# PP_2569 Metabolite MFS transporter, MHS family in Pseudomonas putida [Q88JS8]

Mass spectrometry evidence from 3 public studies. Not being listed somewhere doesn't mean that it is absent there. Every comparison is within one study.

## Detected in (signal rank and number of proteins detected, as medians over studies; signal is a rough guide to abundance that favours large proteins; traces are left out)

cultured cells: rank 1200 of 2900 (2 studies, 790 to 1700)

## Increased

Pseudomonas putida KT2440 engineered strain 2595 | 24 h vs 8 h in tubes | quantified only in tube 24 h (n=3)

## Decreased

Pseudomonas putida KT2440 cells | 0.5 uM PQQ vs DMSO, start-phase culture | 1.6× (n=4)